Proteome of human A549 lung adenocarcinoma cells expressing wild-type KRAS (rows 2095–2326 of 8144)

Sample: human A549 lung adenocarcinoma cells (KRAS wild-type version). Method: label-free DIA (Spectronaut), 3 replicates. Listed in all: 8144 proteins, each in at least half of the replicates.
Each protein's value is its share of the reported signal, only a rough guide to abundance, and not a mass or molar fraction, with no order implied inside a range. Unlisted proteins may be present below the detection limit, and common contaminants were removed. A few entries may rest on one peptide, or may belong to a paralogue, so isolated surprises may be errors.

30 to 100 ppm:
AASDHPPT; ABR; ACSS2; ADPGK; AGL; AHCTF1; AIDA; ALDH1B1; ALDH4A1; AMPD2; ARAF; ARMC10; ATAD3A; ATP5F1D; ATP5ME; BCAM; BCS1L; BIRC6.
BRAT1; C11orf54; CAMK2D; CCDC22; CD2AP; CDK4; CEMIP2; CHCHD2; CIRBP; CLPTM1L; CNOT10; CNOT7; COG7; COPS5; COX5A; CPOX; CRNKL1; CUL4A.
CYP51A1; DAGLB; DCPS; DCUN1D1; DDAH2; DDX27; DDX54; DDX56; DHFR; DIAPH2; DIMT1; DNAJB12; DNAJC10; DNAJC2; DNMT1; DNPEP; DTD1; DUS2.
EARS2; ECD; ECHDC1; EIF2B3; EIF2B4; ELP1; EPB41L1; ERC1; ERCC6L; FAM114A1; FAM177A1; FAM3C; FAR1; FERMT1; FKBP1A; FN3KRP; FOCAD; FOXK1.
FRG1; FTO; FUBP3; FUCA1; FURIN; FXR1; FZD2; GALM; GLRX; GMFB; GMPR2; GOLGB1; GOPC; GRIPAP1; GSPT2; GTF2E2; GTPBP4; H2AZ1.
HARS2; HEATR3; HELLS; HIBCH; HIP1; HOOK3; HSDL1; IPO11; IQGAP3; ITGA1; ITGB6; IVNS1ABP; JAK1; KIFBP; KNTC1; KRTCAP2; LAS1L; LRRFIP1.
MAPRE3; MB21D2; MICOS10; MRM3; MRPL2; MRPS11; MRPS28; MTOR; MVD; MYEF2; MYH14; MYO6; NBEA; NDUFA11; NDUFB3; NDUFB7; NDUFC2; NEDD4L.
NELFB; NIPSNAP2; NNT; NOLC1; NOP14; NPTN; NSA2; NUP54; OSBPL8; OSGEP; P4HA1; PAK2; PAWR; PDCD11; PELO; PELP1; PHKA1; PKN2.
PLA2G4A; PLBD2; PLOD1; PNO1; POFUT1; POLD2; POLR1C; POLR1G; PPIL1; PPP1R12A; PPP4R1; PRAG1; PREB; PRPF31; PSME4; PTPN23; PUM1; PUM3.
QKI; RAB11FIP5; RAB27B; RAB3GAP1; RAB4A; RABL6; RANBP3; RAVER1; RBM25; RIC8B; RINT1; RMND1; RNASEH2A; RNF20; RPRD1B; RPS28; RTCA; SCAF8.
SCO1; SDF4; SEC24B; SELENOI; SELENON; SF3B6; SFT2D2; SKIC8; SLC25A22; SLC4A1AP; SMG1; SMN1; SMPD4; SPDL1; SPG21; STUB1; STX8; SUPT5H.
SUPT6H; TAB1; TBC1D5; TEX264; THEM6; TMEM11; TMEM41A; TMEM65; TMT1B; TOLLIP; TPP1; TRAM1; TRAPPC1; TSNAX; TSPO; TUBGCP2; UBE2O; UBE2V2.
UBQLN2; UBR1; UFC1; UFL1; UQCR10; UQCRQ; UTRN; VPS28; VPS45; WASF2; WDR4; YBX3; YIPF4; YME1L1; YTHDF1; ZCCHC8.